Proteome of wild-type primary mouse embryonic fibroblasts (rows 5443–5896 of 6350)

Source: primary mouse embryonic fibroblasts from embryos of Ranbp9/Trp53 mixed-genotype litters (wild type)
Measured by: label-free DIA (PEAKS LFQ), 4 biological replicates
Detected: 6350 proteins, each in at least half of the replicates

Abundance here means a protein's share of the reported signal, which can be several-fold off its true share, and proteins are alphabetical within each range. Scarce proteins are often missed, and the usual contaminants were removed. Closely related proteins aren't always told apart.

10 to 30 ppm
Aars2, Alanine--tRNA ligase, mitochondrial
Abcd4, Lysosomal cobalamin transporter ABCD4
Abhd13, Protein ABHD13
Abhd5, 1-acylglycerol-3-phosphate O-acyltransferase ABHD5
Acap3, Arf-GAP with coiled-coil, ANK repeat and PH domain-containing protein
Acss2, Acetyl-coenzyme A synthetase, cytoplasmic
Actr8, Actin-related protein 8
Acyp2, Acylphosphatase-2
Adam15, Disintegrin and metalloproteinase domain-containing protein 15
Adam19, Disintegrin and metalloproteinase domain-containing protein 19
Adar, Double-stranded RNA-specific adenosine deaminase
Adcy3, Adenylate cyclase type 3
Adgrg2, Adhesion G-protein coupled receptor G2
Aff4, AF4/FMR2 family member 4
Aftph, Aftiphilin
Ahsa2, Activator of 90 kDa heat shock protein ATPase homolog 2
Akap8l, A-kinase anchor protein 8-like
Akap9, A-kinase anchor protein 9
Akr1b10, aldose reductase
Aldh1a3, Retinaldehyde dehydrogenase 3
Alg12, Dol-P-Man:Man(7)GlcNAc(2)-PP-Dol alpha-1,6-mannosyltransferase
Alg14, UDP-N-acetylglucosamine transferase subunit ALG14
Alg3, Dol-P-Man:Man(5)GlcNAc(2)-PP-Dol alpha-1,3-mannosyltransferase
Amot, Angiomotin
Angptl6, Angiopoietin-related protein 6
Ank2, Ankyrin-2
Ank3, Ankyrin-3
Ankrd13d, Ankyrin repeat domain-containing protein 13D
Anks1a, Ankyrin repeat and SAM domain-containing protein 1A
Ankzf1, tRNA endonuclease ANKZF1
Arfip2, Arfaptin-2
Arhgap23, Rho GTPase-activating protein 23
Arhgap24, Rho GTPase-activating protein 24
Arhgap28, Rho GTPase-activating protein 28
Arhgef10, Rho guanine nucleotide exchange factor 10
Arhgef11, Rho guanine nucleotide exchange factor 11
Arhgef18, Rho guanine nucleotide exchange factor 18
Arid5b, AT-rich interactive domain-containing protein 5B
Armcx1, Armadillo repeat-containing X-linked protein 1
Asb6, Ankyrin repeat and SOCS box protein 6
Asdurf, Asnsd1 upstream reading frame
Asf1b, Histone chaperone ASF1B
Atf7, Cyclic AMP-dependent transcription factor ATF-7
Atg2b, Autophagy-related protein 2 homolog B
Atg9a, Autophagy-related protein 9A
Atp11b, Phospholipid-transporting ATPase IF
B3galnt1, UDP-GalNAc:beta-1,3-N-acetylgalactosaminyltransferase 1
B3GNT2, N-acetyllactosaminide beta-1,3-N-acetylglucosaminyltransferase 2
B4galnt1, Beta-1,4 N-acetylgalactosaminyltransferase 1
Bfar, Bifunctional apoptosis regulator
Bpgm, Bisphosphoglycerate mutase
Brat1, Integrator complex assembly factor BRAT1
Brcc3dc, Lys-63-specific deubiquitinase BRCC36-like
Brd7, Bromodomain-containing protein 7
C1galt1, Glycoprotein-N-acetylgalactosamine 3-beta-galactosyltransferase 1
Cacna2d2, Voltage-dependent calcium channel subunit alpha-2/delta-2
Cacul1, CDK2-associated and cullin domain-containing protein 1
Camk1d, Calcium/calmodulin-dependent protein kinase type 1D
Cars2, Probable cysteine--tRNA ligase, mitochondrial
Casc3, Protein CASC3
Casq1, Calsequestrin-1
Castor1, Cytosolic arginine sensor for mTORC1 subunit 1
Cbll1, E3 ubiquitin-protein ligase Hakai
Cbx8, Chromobox protein homolog 8
Ccdc182, Coiled-coil domain-containing protein 182
Ccdc51, Mitochondrial potassium channel
Ccdc88a, Girdin
Ccnd3, G1/S-specific cyclin-D3
Ccnl1, Cyclin-L1
Ccnl2, Cyclin-L2
Cdc37l1, Hsp90 co-chaperone Cdc37-like 1
Cdkn1b, Cyclin-dependent kinase inhibitor 1B
Cdkn2a, Tumor suppressor ARF
Cep131, Centrosomal protein of 131 kDa
Cep43, Centrosomal protein 43
Cfb, Complement factor B
Chd9, Chromodomain-helicase-DNA-binding protein 9
Cisd3, CDGSH iron-sulfur domain-containing protein 3, mitochondrial
Ckmt2, Creatine kinase S-type, mitochondrial
Clca3b, Chloride channel accessory 3B
Clk3, Dual specificity protein kinase CLK3
Clp1, Polyribonucleotide 5'-hydroxyl-kinase Clp1
Clpb, Mitochondrial disaggregase
Cnnm2, Metal transporter CNNM2
Col15a1, Collagen alpha-1(XV) chain
Col28a1, Collagen alpha-1(XXVIII) chain
Commd5, COMM domain-containing protein 5
Coq5, 2-methoxy-6-polyprenyl-1,4-benzoquinol methylase, mitochondrial
Cpne8, Copine-8
Cracd, Capping protein-inhibiting regulator of actin dynamics
Creg1, Protein CREG1
Cript, Cysteine-rich PDZ-binding protein
Crmp1, Dihydropyrimidinase-related protein 1
Csgalnact2, Chondroitin sulfate N-acetylgalactosaminyltransferase 2
Ctdsp1, Carboxy-terminal domain RNA polymerase II polypeptide A small phosphatase 1
Ctu1, Cytoplasmic tRNA 2-thiolation protein 1
Cwc25, Pre-mRNA-splicing factor CWC25 homolog
Cx3cl1, Fractalkine
Cyp4v2, Cytochrome P450 4V2
Cyp7b1, Cytochrome P450 7B1
Cyria, CYFIP-related Rac1 interactor A
Dctd, Deoxycytidylate deaminase
Dhps, Deoxyhypusine synthase
Diaph3, Protein diaphanous homolog 3
Dmac2l, ATP synthase subunit s, mitochondrial
Dnaja4, DnaJ homolog subfamily A member 4
Dnajc6, Auxilin
Dnttip1, Deoxynucleotidyltransferase terminal-interacting protein 1
Dohh, Deoxyhypusine hydroxylase
Dpy30, Protein dpy-30 homolog
Dus2, tRNA-dihydrouridine(20) synthase [NAD(P)+]-like
Ecd, Protein ecdysoneless homolog
Ect2, Protein ECT2
Ehd3, EH domain-containing protein 3
Ell, RNA polymerase II elongation factor ELL
Enpp7, Ectonucleotide pyrophosphatase/phosphodiesterase family member 7
Ephb1, Ephrin type-B receptor 1
Ephb3, Ephrin type-B receptor 3
Epn1, Epsin-1
Ercc1, DNA excision repair protein ERCC-1
Ercc5, DNA excision repair protein ERCC-5
Fabp3, Fatty acid-binding protein, heart
Fahd1, Oxaloacetate tautomerase FAHD1, mitochondrial
Fam118a, Protein FAM118A
Fam210a, Protein FAM210A
Fam234a, Protein FAM234A
Fam76b, Protein FAM76B
Fbxw11, F-box/WD repeat-containing protein 11
Fgfr1, Fibroblast growth factor receptor 1
Fibp, Acidic fibroblast growth factor intracellular-binding protein
Fosl1, Fos-related antigen 1
Fpgs, Folylpolyglutamate synthase, mitochondrial
Frmd6, FERM domain-containing protein 6
Fxn, Frataxin, mitochondrial
Galns, N-acetylgalactosamine-6-sulfatase
Garre1, Granule associated Rac and RHOG effector 1
Gcfc2, Intron Large complex component GCFC2
Gdap2, Ganglioside-induced differentiation-associated protein 2
Gdpd1, Lysophospholipase D GDPD1
Gemin2, Gem-associated protein 2
Ggt7, Glutathione hydrolase 7
Gins3, DNA replication complex GINS protein PSF3
Gipc3, PDZ domain-containing protein GIPC3
Glmn, Glomulin
Glrx2, Glutaredoxin-2, mitochondrial
Gm13030, Predicted gene 13030
Gm55359, Predicted gene, 55359
Gmeb1, Glucocorticoid modulatory element-binding protein 1
Gnaz, Guanine nucleotide-binding protein G(z) subunit alpha
Gorab, RAB6-interacting golgin
Gpatch8, G patch domain-containing protein 8
Gpr39, G-protein coupled receptor 39
Gpsm1, G-protein-signaling modulator 1
Gripap1, GRIP1-associated protein 1
Grpel2, GrpE protein homolog 2, mitochondrial
Gtf2h1, General transcription factor IIH subunit 1
Gtpbp10, GTP-binding protein 10
Gtse1, G2 and S phase-expressed protein 1
Gys2, Glycogen [starch] synthase, liver
Hacd2, Very-long-chain (3R)-3-hydroxyacyl-CoA dehydratase 2
Haus1, HAUS augmin-like complex subunit 1
Haus7, HAUS augmin-like complex subunit 7
Hcfc2, Host cell factor 2
Hdhd3, Haloacid dehalogenase-like hydrolase domain-containing protein 3
Helz, Probable helicase with zinc finger domain
Hikeshi, Protein Hikeshi
Hira, Protein HIRA
Hirip3, HIRA-interacting protein 3
Hmgcr, 3-hydroxy-3-methylglutaryl-coenzyme A reductase
Hps6, BLOC-2 complex member HPS6
Iap, IgE-binding protein
Igsf3, Immunoglobulin superfamily member 3
Il3ra, Interleukin-3 receptor subunit alpha
Incenp, Inner centromere protein
Inpp5b, Type II inositol 1,4,5-trisphosphate 5-phosphatase
Irf9, Interferon regulatory factor 9
Itprid2, Protein ITPRID2
Jag1, Protein jagged-1
Jak2, Tyrosine-protein kinase JAK2
Jarid2, Protein Jumonji
Kctd13, BTB/POZ domain-containing adapter for CUL3-mediated RhoA degradation protein 1
Kctd8, BTB/POZ domain-containing protein KCTD8
Kdm1b, Lysine-specific histone demethylase 1B
Khdc4, KH homology domain-containing protein 4
Khdrbs2, KH domain-containing, RNA-binding, signal transduction-associated protein 2
Kif2b, Kinesin-like protein KIF2B
Kifc1, Kinesin-like protein KIFC1
Klhl42, Kelch-like protein 42
Krt19, Keratin, type I cytoskeletal 19
Kyat3, Kynurenine--oxoglutarate transaminase 3
Lats1, Serine/threonine-protein kinase LATS1
Lats2, Serine/threonine-protein kinase LATS2
Lbh, Protein LBH
Ldlrap1, Low density lipoprotein receptor adapter protein 1
Letm2, LETM1 domain-containing protein LETM2, mitochondrial
Lims2, LIM and senescent cell antigen-like-containing domain protein 2
Loxl4, Lysyl oxidase homolog 4
Lrba, Lipopolysaccharide-responsive and beige-like anchor protein
Lyplal1, Lysophospholipase-like protein 1
Maco1, Macoilin
Macrod1, ADP-ribose glycohydrolase MACROD1
Malsu1, Mitochondrial assembly of ribosomal large subunit protein 1
Mapk8, Mitogen-activated protein kinase 8
Mbd1, Methyl-CpG-binding domain protein 1
Mcee, Methylmalonyl-CoA epimerase, mitochondrial
Meak7, MTOR-associated protein MEAK7
Med17, Mediator of RNA polymerase II transcription subunit 17
Med20, Mediator of RNA polymerase II transcription subunit 20
Med27, Mediator of RNA polymerase II transcription subunit 27
Med6, Mediator of RNA polymerase II transcription subunit 6
Med7, Mediator of RNA polymerase II transcription subunit 7
Meltf, Melanotransferrin
Mex3a, Mex3 RNA binding family member A
Mib1, E3 ubiquitin-protein ligase MIB1
Micall1, MICAL-like protein 1
Mideas, Mitotic deacetylase associated SANT domain protein
Miga2, Mitoguardin 2
Mlst8, Target of rapamycin complex subunit LST8
Mmp15, Matrix metalloproteinase-15
Mogat2, 2-acylglycerol O-acyltransferase 2
Moxd1, DBH-like monooxygenase protein 1
Mphosph6, M-phase phosphoprotein 6
Mrm3, rRNA methyltransferase 3, mitochondrial
Mrpl27, Large ribosomal subunit protein bL27m
Mrpl33, Large ribosomal subunit protein bL33m
Mrpl34, Large ribosomal subunit protein bL34m
Mrpl48, Large ribosomal subunit protein mL48
Mrpl51, Large ribosomal subunit protein mL51
Msra, Mitochondrial peptide methionine sulfoxide reductase
Mthfr, Methylenetetrahydrofolate reductase (NADPH)
Mtus1, Microtubule-associated tumor suppressor 1 homolog
Naa16, N-alpha-acetyltransferase 16, NatA auxiliary subunit
Naa40, N-alpha-acetyltransferase 40
Nagpa, N-acetylglucosamine-1-phosphodiester alpha-N-acetylglucosaminidase
Ncapg2, Condensin-2 complex subunit G2
Ncaph2, Condensin-2 complex subunit H2
Ndc80, Kinetochore protein NDC80 homolog
Nde1, Nuclear distribution protein nudE homolog 1
Ndel1, Nuclear distribution protein nudE-like 1
Ndufa1, NADH dehydrogenase [ubiquinone] 1 alpha subcomplex subunit 1
Nek1, Serine/threonine-protein kinase Nek1
Neo1, Neogenin
Nherf4, Na(+)/H(+) exchange regulatory cofactor NHE-RF4
Nhlrc3, NHL repeat-containing protein 3
Nkap, NF-kappa-B-activating protein
Nkiras2, NF-kappa-B inhibitor-interacting Ras-like protein 2
Noct, Nocturnin
Nol8, Nucleolar protein 8
Notch1, Neurogenic locus notch homolog protein 1
Nr2c2, Nuclear receptor subfamily 2 group C member 2
Nr2f2, COUP transcription factor 2
Nsd3, Histone-lysine N-methyltransferase NSD3
Nsrp1, Nuclear speckle splicing regulatory protein 1
Nsun5, 28S rRNA (cytosine-C(5))-methyltransferase
Nt5dc1, 5'-nucleotidase domain-containing protein 1
Nuf2, Kinetochore protein Nuf2
Ogn, Mimecan
Or10h1, Olfactory receptor family 10 subfamily H member 1
Orc1, Origin recognition complex subunit 1
Otud7a, OTU domain-containing protein 7A
Otulin, Ubiquitin thioesterase otulin
Paip2, Polyadenylate-binding protein-interacting protein 2
Pak3, Serine/threonine-protein kinase PAK 3
Pald1, Paladin
Pan3, PAN2-PAN3 deadenylation complex subunit Pan3
Pbx1, Pre-B-cell leukemia transcription factor 1
Pbx3, Pre-B-cell leukemia transcription factor 3
Pclaf, PCNA-associated factor
Pcnx1, Pecanex-like protein 1
Pdpn, Podoplanin
Pdrg1, p53 and DNA damage-regulated protein 1
Pdzd11, PDZ domain-containing protein 11
Phf10, PHD finger protein 10
Pign, GPI ethanolamine phosphate transferase 1
Pik3ca, Phosphatidylinositol 4,5-bisphosphate 3-kinase catalytic subunit alpha isoform
Pikfyve, 1-phosphatidylinositol 3-phosphate 5-kinase
Pithd1, PITH domain-containing protein 1
Pnpla8, Calcium-independent phospholipase A2-gamma
Pold3, DNA polymerase delta subunit 3
Polr2m, DNA-directed RNA polymerase II subunit GRINL1A
Pomt1, Protein O-mannosyl-transferase 1
Ppp2r5a, Serine/threonine-protein phosphatase 2A 56 kDa regulatory subunit alpha isoform
Prcc, Papillary Renal Cell carcinoma (Translocation-associated)
Prkd1, Serine/threonine-protein kinase D1
Prkdc, DNA-dependent protein kinase catalytic subunit
Prkx, cAMP-dependent protein kinase catalytic subunit PRKX
Prmt6, Protein arginine N-methyltransferase 6
Prorsd1, Prolyl-tRNA synthetase associated domain-containing protein 1
Prxl2c, Peroxiredoxin-like 2C
Psmg4, Proteasome assembly chaperone 4
Ptp4a1, Protein tyrosine phosphatase type IVA 1
Ptprk, Receptor-type tyrosine-protein phosphatase kappa
Pxk, PX domain-containing protein kinase-like protein
Rab2b, Ras-related protein Rab-2B
Rab3ip, Rab-3A-interacting protein
Rab43, Ras-related protein Rab-43
Rai1, Retinoic acid-induced protein 1
Ralgapa1, Ral GTPase-activating protein subunit alpha-1
Rasal2, RAS protein activator like 2
Rcbtb1, RCC1 and BTB domain-containing protein 1
Rce1, CAAX prenyl protease 2
Rcor2, REST corepressor 2
Reck, Reversion-inducing cysteine-rich protein with Kazal motifs
Recql, ATP-dependent DNA helicase Q1
Reep4, Receptor expression-enhancing protein 4
Rhbdd1, Rhomboid-related protein 4
Rhbdd2, Rhomboid domain-containing protein 2
Rhox1, Reproductive homeobox 1
Rictor, Rapamycin-insensitive companion of mTOR
Rif1, Telomere-associated protein RIF1
Rilpl2, RILP-like protein 2
Riok2, Serine/threonine-protein kinase RIO2
Rmnd5a, E3 ubiquitin-protein ligase RMND5A
Rnf113a2, Ring finger protein 113A2
Rnf181, E3 ubiquitin-protein ligase RNF181
Rnf4, E3 ubiquitin-protein ligase RNF4
Ror1, Inactive tyrosine-protein kinase transmembrane receptor ROR1
Rpap1, RNA polymerase II-associated protein 1
Rrn3, RNA polymerase I-specific transcription initiation factor RRN3
Runx3, Runt-related transcription factor 3
Rxra, Retinoic acid receptor RXR-alpha
Samd1, Sterile alpha motif domain-containing protein 1
Samsn1, SAM domain-containing protein SAMSN-1
Sc5d, Lathosterol oxidase
Scly, Selenocysteine lyase
Sdc3, Syndecan-3
Sec14l1, SEC14-like protein 1
Sec14l4, SEC14-like protein 4
Sema3c, Semaphorin-3C
Septin10, Septin-10
Serpinb3b, Serpin B10
Setd6, N-lysine methyltransferase SETD6
Setdb1, Histone-lysine N-methyltransferase SETDB1
Sft2d3, Vesicle transport protein SFT2C
Sh2b1, SH2B adapter protein 1
Shc2, SHC-transforming protein 2
Sin3b, Paired amphipathic helix protein Sin3b
Skt, Sickle tail protein
Slc10a7, Sodium/bile acid cotransporter 7
Slc12a9, Solute carrier family 12 member 9
Slc16a3, Monocarboxylate transporter 4
Slc1a3, Excitatory amino acid transporter 1
Slc1a6, Excitatory amino acid transporter 4
Slc25a32, Solute carrier family 25 member 32
Slc25a40, Mitochondrial glutathione transporter SLC25A40
Slc27a1, Long-chain fatty acid transport protein 1
Slc27a6, Long-chain fatty acid transport protein 6
Slc30a1, Proton-coupled zinc antiporter SLC30A1
Slc30a6, Zinc transporter 6
Slc38a3, Sodium-coupled neutral amino acid transporter 3
Slc38a7, Sodium-coupled neutral amino acid transporter 7
Slc48a1, Heme transporter HRG1
Slc4a4, Electrogenic sodium bicarbonate cotransporter 1
Slc50a1, Sugar transporter SWEET1
Slc6a9, Sodium- and chloride-dependent glycine transporter 1
Slc8a1, Sodium/calcium exchanger 1
Smad1, Mothers against decapentaplegic homolog 1
Smad3, Mothers against decapentaplegic homolog 3
Smg9, Nonsense-mediated mRNA decay factor SMG9
Smpdl3a, Cyclic GMP-AMP phosphodiesterase SMPDL3A
Snip1, Smad nuclear-interacting protein 1
Sntb1, Beta-1-syntrophin
Sord, Sorbitol dehydrogenase
Sos1, Son of sevenless homolog 1
Sp1, Transcription factor Sp1
Sp3, Transcription factor Sp3
Spc24, Kinetochore protein Spc24
Spc25, Kinetochore protein Spc25
Spdl1, Protein Spindly
Spin2c, Spindlin-2C
Srgap1, SLIT-ROBO Rho GTPase-activating protein 1
Srxn1, Sulfiredoxin-1
Stk38l, Serine/threonine-protein kinase 38-like
Suz12, Polycomb protein Suz12
Tab2, TGF-beta-activated kinase 1 and MAP3K7-binding protein 2
Tada3, Transcriptional adapter 3
Taf5, Transcription initiation factor TFIID subunit 5
Taf6, Transcription initiation factor TFIID subunit 6
Taf6l, TAF6-like RNA polymerase II p300/CBP-associated factor-associated factor 65 kDa subunit 6L
Tango6, Transport and Golgi organization protein 6 homolog
Tbck, TBC domain-containing protein kinase-like protein
Tcf3, Transcription factor E2-alpha
Tdg, G/T mismatch-specific thymine DNA glycosylase
Telo2, Telomere length regulation protein TEL2 homolog
Tent4b, Terminal nucleotidyltransferase 4B
Tfb1m, Dimethyladenosine transferase 1, mitochondrial
Thap12, 52 kDa repressor of the inhibitor of the protein kinase
Thg1l, Probable tRNA(His) guanylyltransferase
Timm10b, Mitochondrial import inner membrane translocase subunit Tim10 B
Timmdc1, Complex I assembly factor TIMMDC1, mitochondrial
Tlr8, Toll-like receptor 8
Tm2d2, TM2 domain-containing protein 2
Tmem126b, Complex I assembly factor TMEM126B, mitochondrial
Tmem129, E3 ubiquitin-protein ligase TM129
Tmem132a, Transmembrane protein 132A
Tmem176a, Transmembrane protein 176A
Tmem176b, Transmembrane protein 176B
Tmem209, Transmembrane protein 209
Tmem38b, Trimeric intracellular cation channel type B
Tmppe, Transmembrane protein with metallophosphoesterase domain
Tnfaip2, Tumor necrosis factor alpha-induced protein 2
Tnk2, Activated CDC42 kinase 1
Tnrc6c, Trinucleotide repeat-containing gene 6C protein
Tom1l1, TOM1-like protein 1
Tomm5, Mitochondrial import receptor subunit TOM5 homolog
Top3a, DNA topoisomerase 3-alpha
Topbp1, DNA topoisomerase 2-binding protein 1
Tox3, TOX high mobility group box family member 3
Tpst1, Protein-tyrosine sulfotransferase 1
Trappc9, Trafficking protein particle complex subunit 9
Trim27, Zinc finger protein RFP
Trmt11, tRNA (guanine(10)-N(2))-methyltransferase TRMT11
Trpv2, Transient receptor potential cation channel subfamily V member 2
Tsen54, tRNA-splicing endonuclease subunit Sen54
Tspan9, Tetraspanin-9
Tsr2, Pre-rRNA-processing protein TSR2 homolog
Tst, Thiosulfate sulfurtransferase
Ttc17, Tetratricopeptide repeat protein 17
Ttc33, Tetratricopeptide repeat protein 33
Ttc9, Tetratricopeptide repeat protein 9A
Ttl, Tubulin--tyrosine ligase
Tyk2, Non-receptor tyrosine-protein kinase TYK2
Tyw1, S-adenosyl-L-methionine-dependent tRNA 4-demethylwyosine synthase TYW1
Tyw5, tRNA wybutosine-synthesizing protein 5
Uck1, Uridine-cytidine kinase 1
Ugt1a6, UDP-glucuronosyltransferase 1A6
Usp3, Ubiquitin carboxyl-terminal hydrolase 3
Usp32, Ubiquitin carboxyl-terminal hydrolase 32
Usp40, Ubiquitin carboxyl-terminal hydrolase 40
Usp46, Ubiquitin carboxyl-terminal hydrolase 46
Vars2, Valine--tRNA ligase, mitochondrial
Vps13a, Intermembrane lipid transfer protein VPS13A
Vps8, Vacuolar protein sorting-associated protein 8 homolog
Wdr35, WD repeat-containing protein 35
Wdr41, WD repeat-containing protein 41
Wdr89, WD repeat-containing protein 89
Wdr91, WD repeat-containing protein 91
Wwtr1, WW domain-containing transcription regulator protein 1
Yju2, Splicing factor YJU2
Ypel5, Protein yippee-like 5
Zc3h13, Zinc finger CCCH domain-containing protein 13
Zc3h7a, Zinc finger CCCH type containing 7 A
Zdhhc3, Palmitoyltransferase ZDHHC3
Zdhhc6, Palmitoyltransferase ZDHHC6
Zeb2, Zinc finger E-box-binding homeobox 2
Zfand6, AN1-type zinc finger protein 6
Zfp871, Zinc finger protein 871
Zgpat, Zinc finger CCCH-type with G patch domain-containing protein
Znf280d, Zinc finger protein 280D
Znf346, Zinc finger protein 346
Znf592, Zinc finger protein 592
Zng1, Zinc-regulated GTPase metalloprotein activator 1
Znhit2, Zinc finger HIT domain-containing protein 2
Zyg11b, Protein zyg-11 homolog B